**Proteome of naive splenic CD4+ T cells from mice lacking eIF4E-binding proteins 1 and 2 [1-520 of 1560]**

Naive CD4+ T cells (CD62L-high, CD44-low, Foxp3-negative) were sorted from the spleens of mice lacking both eIF4E-binding proteins 4E-BP1 and 4E-BP2. The mice also carry a Foxp3-GFP reporter, used to exclude regulatory T cells. The 4E-BPs bind the cap-binding factor eIF4E and hold back cap-dependent translation until mTORC1 phosphorylates them, so these cells lack that brake on translation initiation. The cells were lysed fresh, without T-cell receptor stimulation.

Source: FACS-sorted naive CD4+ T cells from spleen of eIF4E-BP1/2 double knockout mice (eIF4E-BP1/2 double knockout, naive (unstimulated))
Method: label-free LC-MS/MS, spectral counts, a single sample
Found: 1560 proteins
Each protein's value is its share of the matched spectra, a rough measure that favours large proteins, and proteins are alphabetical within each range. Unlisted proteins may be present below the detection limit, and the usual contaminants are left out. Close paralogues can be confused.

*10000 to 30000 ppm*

| gene | name |
| --- | --- |
| Actg1 | Actin, cytoplasmic 2 |
| Myh9 | Myosin-9 |

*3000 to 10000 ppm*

| gene | description |
| --- | --- |
| Actn1 | Alpha-actinin-1 |
| Anxa6 | Annexin A6 |
| Atp5f1a | ATP synthase F(1) complex subunit alpha, mitochondrial |
| Atp5f1b | ATP synthase F(1) complex catalytic subunit beta, mitochondrial |
| Coro1a | Coronin-1A |
| Eef1a1 | Elongation factor 1-alpha 1 |
| Eef2 | Elongation factor 2 |
| Eno1 | Alpha-enolase |
| Flna | Filamin-A |
| Gapdh | Glyceraldehyde-3-phosphate dehydrogenase |
| Hsp90ab1 | Heat shock protein HSP 90-beta |
| Hspa8 | Heat shock cognate 71 kDa protein |
| Hspd1 | 60 kDa heat shock protein, mitochondrial |
| Lcp1 | Plastin-2 |
| Lmnb1 | Lamin-B1 |
| Msn | Moesin |
| Numa1 | Nuclear mitotic apparatus protein 1 |
| Pfn1 | Profilin-1 |
| Pkm | Pyruvate kinase PKM |
| Rps27a | Ubiquitin-ribosomal protein eS31 fusion protein |
| Samhd1 | Deoxynucleoside triphosphate triphosphohydrolase SAMHD1 |
| Sptan1 | Spectrin alpha chain, non-erythrocytic 1 |
| Tkt | Transketolase |
| Tln1 | Talin-1 |
| Tuba1b | Tubulin alpha-1B chain |
| Tubb5 | Tubulin beta-5 chain |
| Uba1 | Ubiquitin-like modifier-activating enzyme 1 |
| Vcp | Transitional endoplasmic reticulum ATPase |
| Vim | Vimentin |
| Ywhaz | 14-3-3 protein zeta/delta |

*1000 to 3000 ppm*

| symbol | name |
| --- | --- |
| Acaa2 | 3-ketoacyl-CoA thiolase, mitochondrial |
| Acat1 | Acetyl-CoA acetyltransferase, mitochondrial |
| Aco2 | Aconitate hydratase, mitochondrial |
| Actn4 | Alpha-actinin-4 |
| Actr2 | Actin-related protein 2 |
| Actr3 | Actin-related protein 3 |
| Ahcy | Adenosylhomocysteinase |
| Akr1b1 | Aldo-keto reductase family 1 member B1 |
| Aldoa | Fructose-bisphosphate aldolase A |
| Anp32a | Acidic leucine-rich nuclear phosphoprotein 32 family member A |
| Anxa5 | Annexin A5 |
| Ap1b1 | AP-1 complex subunit beta-1 |
| Apex1 | DNA repair nuclease/redox regulator APEX1 |
| Api5 | Apoptosis inhibitor 5 |
| Arhgap45 | Rho GTPase-activating protein 45 |
| Arhgdia | Rho GDP-dissociation inhibitor 1 |
| Arhgdib | Rho GDP-dissociation inhibitor 2 |
| Arhgef1 | Rho guanine nucleotide exchange factor 1 |
| Arpc2 | Actin-related protein 2/3 complex subunit 2 |
| Ass1 | Argininosuccinate synthase |
| Atic | Bifunctional purine biosynthesis protein ATIC |
| Atp1a1 | Sodium/potassium-transporting ATPase subunit alpha-1 |
| Calr | Calreticulin |
| Cand1 | Cullin-associated NEDD8-dissociated protein 1 |
| Cap1 | Adenylyl cyclase-associated protein 1 |
| Capn1 | Calpain-1 catalytic subunit |
| Capza1 | F-actin-capping protein subunit alpha-1 |
| Capzb | F-actin-capping protein subunit beta |
| Cct2 | T-complex protein 1 subunit beta |
| Cct3 | T-complex protein 1 subunit gamma |
| Cct4 | T-complex protein 1 subunit delta |
| Cct5 | T-complex protein 1 subunit epsilon |
| Cct6a | T-complex protein 1 subunit zeta |
| Cct7 | T-complex protein 1 subunit eta |
| Cct8 | T-complex protein 1 subunit theta |
| Cdc42 | Cell division control protein 42 homolog |
| Cfl1 | Cofilin-1 |
| Cltc | Clathrin heavy chain 1 |
| Cnn2 | Calponin-2 |
| Cotl1 | Coactosin-like protein |
| Cs | Citrate synthase, mitochondrial |
| Cse1l | Exportin-2 |
| Dcps | m7GpppX diphosphatase |
| Ddx17 | Probable ATP-dependent RNA helicase DDX17 |
| Ddx21 | Nucleolar RNA helicase 2 |
| Ddx39b | Spliceosome RNA helicase Ddx39b |
| Ddx3x | ATP-dependent RNA helicase DDX3X |
| Ddx5 | Probable ATP-dependent RNA helicase DDX5 |
| Dhx15 | ATP-dependent RNA helicase DHX15 |
| Dhx9 | ATP-dependent RNA helicase A |
| Dnm2 | Dynamin-2 |
| Dock2 | Dedicator of cytokinesis protein 2 |
| Dock8 | Dedicator of cytokinesis protein 8 |
| Dpp3 | Dipeptidyl peptidase 3 |
| Dpysl2 | Dihydropyrimidinase-related protein 2 |
| Dync1h1 | Cytoplasmic dynein 1 heavy chain 1 |
| Eftud2 | 116 kDa U5 small nuclear ribonucleoprotein component |
| Eif3a | Eukaryotic translation initiation factor 3 subunit A |
| Eif3c | Eukaryotic translation initiation factor 3 subunit C |
| Eif4a1 | Eukaryotic initiation factor 4A-I |
| Elmo1 | Engulfment and cell motility protein 1 |
| Eprs1 | Bifunctional glutamate/proline--tRNA ligase |
| Esyt1 | Extended synaptotagmin-1 |
| Evl | Ena/VASP-like protein |
| Ezr | Ezrin |
| Fermt3 | Fermitin family homolog 3 |
| Fmnl1 | Formin-like protein 1 |
| Fubp1 | Far upstream element-binding protein 1 |
| Ganab | Neutral alpha-glucosidase AB |
| Gart | Trifunctional purine biosynthetic protein adenosine-3 |
| Gdi2 | Rab GDP dissociation inhibitor beta |
| Gimap4 | GTPase IMAP family member 4 |
| Glud1 | Glutamate dehydrogenase 1, mitochondrial |
| Gpi | Glucose-6-phosphate isomerase |
| H1-4 | Histone H1.4 |
| H2bc4 | Histone H2B type 1-C/E/G |
| Hadha | Trifunctional enzyme subunit alpha, mitochondrial |
| Hcfc1 | Host cell factor 1 |
| Hcls1 | Hematopoietic lineage cell-specific protein |
| Hk1 | Hexokinase-1 |
| Hmgb1 | High mobility group protein B1 |
| Hmgb2 | High mobility group protein B2 |
| Hnrnpa2b1 | Heterogeneous nuclear ribonucleoproteins A2/B1 |
| Hnrnpa3 | Heterogeneous nuclear ribonucleoprotein A3 |
| Hnrnpd | Heterogeneous nuclear ribonucleoprotein D0 |
| Hnrnpf | Heterogeneous nuclear ribonucleoprotein F |
| Hnrnpk | Heterogeneous nuclear ribonucleoprotein K |
| Hnrnpm | Heterogeneous nuclear ribonucleoprotein M |
| Hnrnpu | Heterogeneous nuclear ribonucleoprotein U |
| Hnrnpul2 | Heterogeneous nuclear ribonucleoprotein U-like protein 2 |
| Hp1bp3 | Heterochromatin protein 1-binding protein 3 |
| Hsp90aa1 | Heat shock protein HSP 90-alpha |
| Hspa4 | Heat shock 70 kDa protein 4 |
| Hspa5 | Endoplasmic reticulum chaperone BiP |
| Hspa9 | Stress-70 protein, mitochondrial |
| Idh2 | Isocitrate dehydrogenase [NADP], mitochondrial |
| Il16 | Pro-interleukin-16 |
| Immt | MICOS complex subunit Mic60 |
| Iqgap1 | Ras GTPase-activating-like protein IQGAP1 |
| Khsrp | Far upstream element-binding protein 2 |
| Kpnb1 | Importin subunit beta-1 |
| Lbr | Delta(14)-sterol reductase LBR |
| Ldha | L-lactate dehydrogenase A chain |
| Lmnb2 | Lamin-B2 |
| Lsp1 | Lymphocyte-specific protein 1 |
| Lta4h | Leukotriene A-4 hydrolase |
| Matr3 | Matrin-3 |
| Mdh1 | Malate dehydrogenase, cytoplasmic |
| Mdh2 | Malate dehydrogenase, mitochondrial |
| Me2 | NAD-dependent malic enzyme, mitochondrial |
| Mthfd1 | C-1-tetrahydrofolate synthase, cytoplasmic |
| Mthfd1l | Monofunctional C1-tetrahydrofolate synthase, mitochondrial |
| Mybbp1a | Myb-binding protein 1A |
| Ncl | Nucleolin |
| Nherf1 | Na(+)/H(+) exchange regulatory cofactor NHE-RF1 |
| Nop56 | Nucleolar protein 56 |
| Npm1 | Nucleophosmin |
| Ogdh | 2-oxoglutarate dehydrogenase complex component E1 |
| P4hb | Protein disulfide-isomerase |
| Pabpc1 | Polyadenylate-binding protein 1 |
| Pak2 | Serine/threonine-protein kinase PAK 2 |
| Pcbp1 | Poly(rC)-binding protein 1 |
| Pdcd4 | Programmed cell death protein 4 |
| Pdcd6ip | Programmed cell death 6-interacting protein |
| Pdia3 | Protein disulfide-isomerase A3 |
| Pfas | Phosphoribosylformylglycinamidine synthase |
| Pgk1 | Phosphoglycerate kinase 1 |
| Phb1 | Prohibitin 1 |
| Plec | Plectin |
| Ppia | Peptidyl-prolyl cis-trans isomerase A |
| Ppp1ca | Serine/threonine-protein phosphatase PP1-alpha catalytic subunit |
| Ppp2r1a | Serine/threonine-protein phosphatase 2A 65 kDa regulatory subunit A alpha isoform |
| Prdx1 | Peroxiredoxin-1 |
| Prdx6 | Peroxiredoxin-6 |
| Prpf8 | Pre-mRNA-processing-splicing factor 8 |
| Psma1 | Proteasome subunit alpha type-1 |
| Psmc2 | 26S proteasome regulatory subunit 7 |
| Psmd2 | 26S proteasome non-ATPase regulatory subunit 2 |
| Psme1 | Proteasome activator complex subunit 1 |
| Psme2 | Proteasome activator complex subunit 2 |
| Ptbp1 | Polypyrimidine tract-binding protein 1 |
| Ptpn6 | Tyrosine-protein phosphatase non-receptor type 6 |
| Ptprc | Receptor-type tyrosine-protein phosphatase C |
| Pycard | Apoptosis-associated speck-like protein containing a CARD |
| Pyhin1 | Pyrin and HIN domain-containing protein 1 |
| Rap1b | Ras-related protein Rap-1b |
| Rasal3 | RAS protein activator like-3 |
| Rdx | Radixin |
| Rpl4 | Large ribosomal subunit protein uL4 |
| Rpl5 | Large ribosomal subunit protein uL18 |
| Rpl6 | Large ribosomal subunit protein eL6 |
| Rpl7 | Large ribosomal subunit protein uL30 |
| Rpl7a | Large ribosomal subunit protein eL8 |
| Rplp0 | Large ribosomal subunit protein uL10 |
| Rpn2 | Dolichyl-diphosphooligosaccharide--protein glycosyltransferase subunit 2 |
| Rps2 | Small ribosomal subunit protein uS5 |
| Rps3 | Small ribosomal subunit protein uS3 |
| Rps3a | Small ribosomal subunit protein eS1 |
| Rps4x | Small ribosomal subunit protein eS4 |
| Rpsa | Small ribosomal subunit protein uS2 |
| Septin7 | Septin-7 |
| Sf3b1 | Splicing factor 3B subunit 1 |
| Sfpq | Splicing factor, proline- and glutamine-rich |
| Sh3bp1 | SH3 domain-binding protein 1 |
| Sh3kbp1 | SH3 domain-containing kinase-binding protein 1 |
| Slc25a12 | Electrogenic aspartate/glutamate antiporter SLC25A12, mitochondrial |
| Slc25a5 | ADP/ATP translocase 2 |
| Smc1a | Structural maintenance of chromosomes protein 1A |
| Smc3 | Structural maintenance of chromosomes protein 3 |
| Snrnp200 | U5 small nuclear ribonucleoprotein 200 kDa helicase |
| Sptbn1 | Spectrin beta chain, non-erythrocytic 1 |
| Srsf1 | Serine/arginine-rich splicing factor 1 |
| Stat1 | Signal transducer and activator of transcription 1 |
| Stip1 | Stress-induced-phosphoprotein 1 |
| Stk10 | Serine/threonine-protein kinase 10 |
| Stk4 | Serine/threonine-protein kinase 4 |
| Sun2 | SUN domain-containing protein 2 |
| Syncrip | Heterogeneous nuclear ribonucleoprotein Q |
| Tagln2 | Transgelin-2 |
| Taldo1 | Transaldolase |
| Tapbp | Tapasin |
| Tcof1 | Treacle protein |
| Tcp1 | T-complex protein 1 subunit alpha |
| Tmpo | Lamina-associated polypeptide 2, isoforms beta/delta/epsilon/gamma |
| Tpi1 | Triosephosphate isomerase |
| Tpm3 | Tropomyosin alpha-3 chain |
| Tpr | Nucleoprotein TPR |
| Trim28 | Transcription intermediary factor 1-beta |
| Tufm | Elongation factor Tu, mitochondrial |
| Uqcrc1 | Cytochrome b-c1 complex subunit 1, mitochondrial |
| Usp5 | Ubiquitin carboxyl-terminal hydrolase 5 |
| Wdr1 | WD repeat-containing protein 1 |
| Xpo1 | Exportin-1 |
| Ywhae | 14-3-3 protein epsilon |

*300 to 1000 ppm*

| gene name | protein name |
| --- | --- |
| Aak1 | AP2-associated protein kinase 1 |
| Acadvl | Very long-chain specific acyl-CoA dehydrogenase, mitochondrial |
| Acin1 | Apoptotic chromatin condensation inducer in the nucleus |
| Acly | ATP-citrate synthase |
| Acot2 | Acyl-coenzyme A thioesterase 2, mitochondrial |
| Add1 | Alpha-adducin |
| Add3 | Gamma-adducin |
| Adh5 | Alcohol dehydrogenase class-3 |
| Adsl | Adenylosuccinate lyase |
| Adss2 | Adenylosuccinate synthetase isozyme 2 |
| Akap13 | A-kinase anchor protein 13 |
| Aldh4a1 | Delta-1-pyrroline-5-carboxylate dehydrogenase, mitochondrial |
| Aldh9a1 | 4-trimethylaminobutyraldehyde dehydrogenase |
| Anxa11 | Annexin A11 |
| Ap2b1 | AP-2 complex subunit beta |
| Aprt | Adenine phosphoribosyltransferase |
| Arf1 | ADP-ribosylation factor 1 |
| Arhgap1 | Rho GTPase-activating protein 1 |
| Arhgap25 | Rho GTPase-activating protein 25 |
| Arpc1b | Actin-related protein 2/3 complex subunit 1B |
| Arpc3 | Actin-related protein 2/3 complex subunit 3 |
| Atp2a3 | Sarcoplasmic/endoplasmic reticulum calcium ATPase 3 |
| Atp5f1c | ATP synthase F(1) complex subunit gamma, mitochondrial |
| Atp5pd | ATP synthase peripheral stalk subunit d, mitochondrial |
| Atp5po | ATP synthase peripheral stalk subunit OSCP, mitochondrial |
| Bin2 | Bridging integrator 2 |
| Bzw2 | eIF5-mimic protein 1 |
| Canx | Calnexin |
| Capn2 | Calpain-2 catalytic subunit |
| Cast | Calpastatin |
| Cbr1 | Carbonyl reductase [NADPH] 1 |
| Cbx3 | Chromobox protein homolog 3 |
| Ccar2 | Cell cycle and apoptosis regulator protein 2 |
| Cd5 | T-cell surface glycoprotein CD5 |
| Chd4 | Chromodomain-helicase-DNA-binding protein 4 |
| Clic1 | Chloride intracellular channel protein 1 |
| Clip1 | CAP-Gly domain-containing linker protein 1 |
| Cmas | N-acylneuraminate cytidylyltransferase |
| Cmpk1 | UMP-CMP kinase |
| Cndp2 | Cytosolic non-specific dipeptidase |
| Cnp | 2',3'-cyclic-nucleotide 3'-phosphodiesterase |
| Copa | Coatomer subunit alpha |
| Copg1 | Coatomer subunit gamma-1 |
| Coro7 | Coronin-7 |
| Cox4i1 | Cytochrome c oxidase subunit 4 isoform 1, mitochondrial |
| Cpne1 | Copine-1 |
| Crlf3 | Cytokine receptor-like factor 3 |
| Csk | Tyrosine-protein kinase CSK |
| Cyrib | CYFIP-related Rac1 interactor B |
| Dbnl | Drebrin-like protein |
| Ddb1 | DNA damage-binding protein 1 |
| Ddx1 | ATP-dependent RNA helicase DDX1 |
| Ddx46 | Probable ATP-dependent RNA helicase DDX46 |
| Ddx47 | Probable ATP-dependent RNA helicase DDX47 |
| Dek | Protein DEK |
| Diaph1 | Protein diaphanous homolog 1 |
| Dkc1 | H/ACA ribonucleoprotein complex subunit DKC1 |
| Dlat | Dihydrolipoyllysine-residue acetyltransferase component of pyruvate dehydrogenase complex, mitochondrial |
| Dlst | Dihydrolipoyllysine-residue succinyltransferase component of 2-oxoglutarate dehydrogenase complex, mitochondrial |
| Dnm1l | Dynamin-1-like protein |
| Dock11 | Dedicator of cytokinesis protein 11 |
| Eef1g | Elongation factor 1-gamma |
| Eif2s1 | Eukaryotic translation initiation factor 2 subunit 1 |
| Eif2s2 | Eukaryotic translation initiation factor 2 subunit 2 |
| Eif3b | Eukaryotic translation initiation factor 3 subunit B |
| Eif3e | Eukaryotic translation initiation factor 3 subunit E |
| Eif3l | Eukaryotic translation initiation factor 3 subunit L |
| Eif4g1 | Eukaryotic translation initiation factor 4 gamma 1 |
| Eif5a | Eukaryotic translation initiation factor 5A-1 |
| Esyt2 | Extended synaptotagmin-2 |
| Farsa | Phenylalanine--tRNA ligase alpha subunit |
| Farsb | Phenylalanine--tRNA ligase beta subunit |
| Fasn | Fatty acid synthase |
| Fbl | rRNA 2'-O-methyltransferase fibrillarin |
| Fh | Fumarate hydratase, mitochondrial |
| Fkbp4 | Peptidyl-prolyl cis-trans isomerase FKBP4 |
| G6pdx | Glucose-6-phosphate 1-dehydrogenase X |
| Gcn1 | Stalled ribosome sensor GCN1 |
| Gimap8 | GTPase IMAP family member 8 |
| Gnai2 | Guanine nucleotide-binding protein G(i) subunit alpha-2 |
| Got1 | Aspartate aminotransferase, cytoplasmic |
| Got2 | Aspartate aminotransferase, mitochondrial |
| Gpd2 | Glycerol-3-phosphate dehydrogenase, mitochondrial |
| Grap2 | GRB2-related adaptor protein 2 |
| Gsn | Gelsolin |
| Gstp1 | Glutathione S-transferase P 1 |
| Gtf2i | General transcription factor II-I |
| H1-3 | Histone H1.3 |
| H1-5 | Histone H1.5 |
| H2-D1 | H-2 class I histocompatibility antigen, D-B alpha chain |
| H2ac4 | Histone H2A type 1-B |
| H4c1 | Histone H4 |
| Hadhb | Trifunctional enzyme subunit beta, mitochondrial |
| Hars1 | Histidine--tRNA ligase, cytoplasmic |
| Hdgf | Hepatoma-derived growth factor |
| Hnrnpa0 | Heterogeneous nuclear ribonucleoprotein A0 |
| Hnrnpa1 | Heterogeneous nuclear ribonucleoprotein A1 |
| Hnrnpab | Heterogeneous nuclear ribonucleoprotein A/B |
| Hnrnpl | Heterogeneous nuclear ribonucleoprotein L |
| Hnrnpul1 | Heterogeneous nuclear ribonucleoprotein U-like protein 1 |
| Hsp90b1 | Endoplasmin |
| Hsph1 | Heat shock protein 105 kDa |
| Hyou1 | Hypoxia up-regulated protein 1 |
| Ilf2 | Interleukin enhancer-binding factor 2 |
| Ilf3 | Interleukin enhancer-binding factor 3 |
| Ipo5 | Importin-5 |
| Itgal | Integrin alpha-L |
| Itgb2 | Integrin beta-2 |
| Kars1 | Lysine--tRNA ligase |
| Kbtbd11 | Kelch repeat and BTB domain-containing protein 11 |
| Kcnab2 | Voltage-gated potassium channel subunit beta-2 |
| Kif5b | Kinesin-1 heavy chain |
| Lasp1 | LIM and SH3 domain protein 1 |
| Lck | Proto-oncogene tyrosine-protein kinase LCK |
| Ldhb | L-lactate dehydrogenase B chain |
| Lrpprc | Leucine-rich PPR motif-containing protein, mitochondrial |
| Macf1 | Microtubule-actin cross-linking factor 1, isoforms 1/2/3/4 |
| Mapk1 | Mitogen-activated protein kinase 1 |
| Mapre1 | Microtubule-associated protein RP/EB family member 1 |
| Mat2a | S-adenosylmethionine synthase isoform type-2 |
| Mlec | Malectin |
| Myl12b | Myosin regulatory light chain 12B |
| Myl6 | Myosin light polypeptide 6 |
| Myo1g | Unconventional myosin-Ig |
| Nans | N-acetylneuraminate-9-phosphate synthase |
| Nap1l4 | Nucleosome assembly protein 1-like 4 |
| Nasp | Nuclear autoantigenic sperm protein |
| Ncbp1 | Nuclear cap-binding protein subunit 1 |
| Ndufs1 | NADH-ubiquinone oxidoreductase 75 kDa subunit, mitochondrial |
| Nme1 | Nucleoside diphosphate kinase A |
| Nme2 | Nucleoside diphosphate kinase B |
| Nono | Non-POU domain-containing octamer-binding protein |
| Nop58 | Nucleolar protein 58 |
| Npepps | Puromycin-sensitive aminopeptidase |
| Nsf | Vesicle-fusing ATPase |
| Nsfl1c | NSFL1 cofactor p47 |
| Nsun2 | RNA cytosine C(5)-methyltransferase NSUN2 |
| Nup210 | Nuclear pore membrane glycoprotein 210 |
| Nup98 | Nuclear pore complex protein Nup98-Nup96 |
| Oxct1 | Succinyl-CoA:3-ketoacid coenzyme A transferase 1, mitochondrial |
| Pa2g4 | Proliferation-associated protein 2G4 |
| Pacs1 | Phosphofurin acidic cluster sorting protein 1 |
| Park7 | Parkinson disease protein 7 homolog |
| Parp1 | Poly [ADP-ribose] polymerase 1 |
| Parp3 | Protein mono-ADP-ribosyltransferase PARP3 |
| Pdhb | Pyruvate dehydrogenase E1 component subunit beta, mitochondrial |
| Pdia6 | Protein disulfide-isomerase A6 |
| Pds5a | Sister chromatid cohesion protein PDS5 homolog A |
| Pds5b | Sister chromatid cohesion protein PDS5 homolog B |
| Pebp1 | Phosphatidylethanolamine-binding protein 1 |
| Pgam1 | Phosphoglycerate mutase 1 |
| Pgd | 6-phosphogluconate dehydrogenase, decarboxylating |
| Pgls | 6-phosphogluconolactonase |
| Pgm1 | Phosphoglucomutase-1 |
| Pgm2 | Phosphopentomutase |
| Phb2 | Prohibitin-2 |
| Phgdh | D-3-phosphoglycerate dehydrogenase |
| Pik3r1 | Phosphatidylinositol 3-kinase regulatory subunit alpha |
| Pitpna | Phosphatidylinositol transfer protein alpha isoform |
| Plaa | Phospholipase A-2-activating protein |
| Pml | Protein PML |
| Ppa1 | Inorganic pyrophosphatase |
| Ppib | Peptidyl-prolyl cis-trans isomerase B |
| Ppp6r1 | Serine/threonine-protein phosphatase 6 regulatory subunit 1 |
| Prdx2 | Peroxiredoxin-2 |
| Prdx5 | Peroxiredoxin-5, mitochondrial |
| Prkar1a | cAMP-dependent protein kinase type I-alpha regulatory subunit |
| Prpf6 | Pre-mRNA-processing factor 6 |
| Prps1 | Ribose-phosphate pyrophosphokinase 1 |
| Psip1 | PC4 and SFRS1-interacting protein |
| Psma2 | Proteasome subunit alpha type-2 |
| Psma5 | Proteasome subunit alpha type-5 |
| Psma6 | Proteasome subunit alpha type-6 |
| Psma7 | Proteasome subunit alpha type-7 |
| Psmb1 | Proteasome subunit beta type-1 |
| Psmc1 | 26S proteasome regulatory subunit 4 |
| Psmc3 | 26S proteasome regulatory subunit 6A |
| Psmc4 | 26S proteasome regulatory subunit 6B |
| Psmc5 | 26S proteasome regulatory subunit 8 |
| Psmd1 | 26S proteasome non-ATPase regulatory subunit 1 |
| Psmd11 | 26S proteasome non-ATPase regulatory subunit 11 |
| Psmd5 | 26S proteasome non-ATPase regulatory subunit 5 |
| Puf60 | Poly(U)-binding-splicing factor PUF60 |
| Pygb | Glycogen phosphorylase, brain form |
| Rab11b | Ras-related protein Rab-11B |
| Rab1a | Ras-related protein Rab-1A |
| Rab7a | Ras-related protein Rab-7a |
| Rac2 | Ras-related C3 botulinum toxin substrate 2 |
| Rack1 | Small ribosomal subunit protein RACK1 |
| Rad21 | Double-strand-break repair protein rad21 homolog |
| Ran | GTP-binding nuclear protein Ran |
| Ranbp2 | E3 SUMO-protein ligase RanBP2 |
| Rangap1 | Ran GTPase-activating protein 1 |
| Rars1 | Arginine--tRNA ligase, cytoplasmic |
| Rassf2 | Ras association domain-containing protein 2 |
| Raver1 | Ribonucleoprotein PTB-binding 1 |
| Rbbp4 | Histone-binding protein RBBP4 |
| Rbm14 | RNA-binding protein 14 |
| Rbm25 | RNA-binding protein 25 |
| Rbm39 | RNA-binding protein 39 |
| Rbmxl1 | RNA binding motif protein, X-linked-like-1 |
| Rcc1 | Regulator of chromosome condensation |
| Rcc2 | Protein RCC2 |
| Rhoa | Transforming protein RhoA |
| Rhog | Rho-related GTP-binding protein RhoG |
| Rigi | Antiviral innate immune response receptor RIG-I |
| Rpl10a | Large ribosomal subunit protein uL1 |
| Rpl12 | Large ribosomal subunit protein uL11 |
| Rpl3 | Large ribosomal subunit protein uL3 |
| Rpl31 | Large ribosomal subunit protein eL31 |
| Rplp2 | Large ribosomal subunit protein P2 |
| Rpn1 | Dolichyl-diphosphooligosaccharide--protein glycosyltransferase subunit 1 |
| Rps10 | Small ribosomal subunit protein eS10 |
| Rps11 | Small ribosomal subunit protein uS17 |
| Rps13 | Small ribosomal subunit protein uS15 |
| Rps16 | Small ribosomal subunit protein uS9 |
| Rps17 | Small ribosomal subunit protein eS17 |
| Rps18 | Small ribosomal subunit protein uS13 |
| Rps19 | Small ribosomal subunit protein eS19 |
| Rps6ka3 | Ribosomal protein S6 kinase alpha-3 |
| Rps7 | Small ribosomal subunit protein eS7 |
| Rps8 | Small ribosomal subunit protein eS8 |
| Rps9 | Small ribosomal subunit protein uS4 |
| Rsl1d1 | Ribosomal L1 domain-containing protein 1 |
| Ruvbl1 | RuvB-like 1 |
| Ruvbl2 | RuvB-like 2 |
| Sae1 | SUMO-activating enzyme subunit 1 |
| Safb | Scaffold attachment factor B1 |
| Sars1 | Serine--tRNA ligase, cytoplasmic |
| Sart1 | U4/U6.U5 tri-snRNP-associated protein 1 |
| Sart3 | Spliceosome associated factor 3, U4/U6 recycling protein |
| Satb1 | DNA-binding protein SATB1 |
| Sdha | Succinate dehydrogenase [ubiquinone] flavoprotein subunit, mitochondrial |
| Sephs1 | Selenide, water dikinase 1 |
| Septin1 | Septin-1 |
| Septin6 | Septin-6 |
| Septin9 | Septin-9 |
| Set | Protein SET |
| Sf3a1 | Splicing factor 3A subunit 1 |
| Sf3a3 | Splicing factor 3A subunit 3 |
| Sf3b3 | Splicing factor 3B subunit 3 |
| Smarca5 | SWI/SNF-related matrix-associated actin-dependent regulator of chromatin subfamily A member 5 |
| Smarcc2 | SWI/SNF complex subunit SMARCC2 |
| Smchd1 | Structural maintenance of chromosomes flexible hinge domain-containing protein 1 |
| Snd1 | Staphylococcal nuclease domain-containing protein 1 |
| Snrpa1 | U2 small nuclear ribonucleoprotein A' |
| Snrpd2 | Small nuclear ribonucleoprotein Sm D2 |
| Snx2 | Sorting nexin-2 |
| Sp100 | Nuclear autoantigen Sp-100 |
| Sp110 | Sp110 nuclear body protein |
| Spr | Sepiapterin reductase |
| Sri | Sorcin |
| Srp68 | Signal recognition particle subunit SRP68 |
| Srrm2 | Serine/arginine repetitive matrix protein 2 |
| Srrt | Serrate RNA effector molecule homolog |
| Srsf3 | Serine/arginine-rich splicing factor 3 |
| Ssb | Lupus La protein homolog |
| Ssrp1 | FACT complex subunit SSRP1 |
| Stat5a | Signal transducer and activator of transcription 5A |
| Stk26 | Serine/threonine-protein kinase 26 |
| Sucla2 | Succinate--CoA ligase [ADP-forming] subunit beta, mitochondrial |
| Tap1 | Antigen peptide transporter 1 |
| Tap2 | Antigen peptide transporter 2 |
| Tardbp | TAR DNA-binding protein 43 |
| Tcea1 | Transcription elongation factor A protein 1 |
| Tgtp1 | T-cell-specific guanine nucleotide triphosphate-binding protein 1 |
| Thrap3 | Thyroid hormone receptor-associated protein 3 |
| Tmod3 | Tropomodulin-3 |
| Top1 | DNA topoisomerase 1 |
| Tpm4 | Tropomyosin alpha-4 chain |
| Tpp2 | Tripeptidyl-peptidase 2 |
| Twf2 | Twinfilin-2 |
| U2af2 | Splicing factor U2AF 65 kDa subunit |
| U2surp | U2 snRNP-associated SURP motif-containing protein |
| Uba2 | SUMO-activating enzyme subunit 2 |
| Ube2l3 | Ubiquitin-conjugating enzyme E2 L3 |
| Ubtf | Nucleolar transcription factor 1 |
| Uggt1 | UDP-glucose:glycoprotein glucosyltransferase 1 |
| Upf1 | Regulator of nonsense transcripts 1 |
| Uqcrc2 | Cytochrome b-c1 complex subunit 2, mitochondrial |
| Usp39 | Ubiquitin carboxyl-terminal hydrolase 39 |
| Usp7 | Ubiquitin carboxyl-terminal hydrolase 7 |
| Vasp | Vasodilator-stimulated phosphoprotein |
| Vav1 | Proto-oncogene vav |
| Vdac1 | Non-selective voltage-gated ion channel VDAC1 |
| Vdac2 | Non-selective voltage-gated ion channel VDAC2 |
| Vps35 | Vacuolar protein sorting-associated protein 35 |
| Was | Actin nucleation-promoting factor WAS |
| Wipf1 | WAS/WASL-interacting protein family member 1 |
| Xrn2 | 5'-3' exoribonuclease 2 |
| Ywhab | 14-3-3 protein beta/alpha |
| Ywhah | 14-3-3 protein eta |
| Ywhaq | 14-3-3 protein theta |
| Zap70 | Tyrosine-protein kinase ZAP-70 |

The most abundant proteins are largely cytoskeletal, with actin, myosin-9, filamin-A, talin-1 and the leukocyte-specific actin regulators plastin-2 and coronin-1A near the top, alongside the pan-leukocyte phosphatase CD45 (Ptprc). SAMHD1, a dNTP-degrading enzyme that is plentiful in quiescent lymphocytes, also ranks highly. Values are each protein's share of all spectra in the sample, not absolute amounts. Spectral counting tends to favour large proteins, which may lift giants such as filamin-A and dynein heavy chain relative to their molar amounts.